SORL1 (Sortilin-related receptor) in Sus scrofa [A0A287BQA7]

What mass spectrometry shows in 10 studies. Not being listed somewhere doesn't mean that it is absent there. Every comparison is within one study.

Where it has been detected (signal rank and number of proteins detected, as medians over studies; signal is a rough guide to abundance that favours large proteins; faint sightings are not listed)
- anterior pituitary cells; rank 400 of 6400 (1 study)
- endometrium; rank 800 of 5100 (1 study)
- cecum; rank 1200 of 3500 (1 study)
- pituitary gland; rank 2000 of 6400 (1 study)
- proximal colon; rank 1500 of 3500 (1 study)
- granulosa cells; rank 1500 of 3100 (1 study)
- distal colon; rank 1700 of 3200 (1 study)
- ileum; rank 2200 of 3300 (1 study)
- lung; rank 3500 of 6100 (1 study)
- cerebral cortex; rank 3100 of 4600 (1 study)
- pancreatic ductal organoids; rank 5500 of 8300 (1 study)

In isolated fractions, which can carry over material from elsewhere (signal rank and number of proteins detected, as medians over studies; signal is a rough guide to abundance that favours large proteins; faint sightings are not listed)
- gastric parietal cells, tubulovesicles; rank 670 of 2400 (1 study)

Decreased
- backfat of Ningxiang barrow pigs | 360 days vs 60 days of age | 1.3× (n=3)